Title: Caenorhabditis elegans asfl-1 – Probable histone chaperone asf-1-like protein

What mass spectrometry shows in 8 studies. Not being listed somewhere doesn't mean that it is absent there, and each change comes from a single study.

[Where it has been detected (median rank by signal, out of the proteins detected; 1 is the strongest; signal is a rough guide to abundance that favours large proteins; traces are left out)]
* embryo | rank 1300 of 1900 (1 study)
* whole organism | rank 2700 of 5100 (3 studies, 2000 to 2700)
* whole animal | rank 3500 of 5500 (2 studies, 3300 to 3600)
* L4 larva | rank 4100 of 6000 (1 study)

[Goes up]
* day 5 vs day 1 of adulthood, wild type [whole adult C. elegans worms]: 1.7-fold (n=4)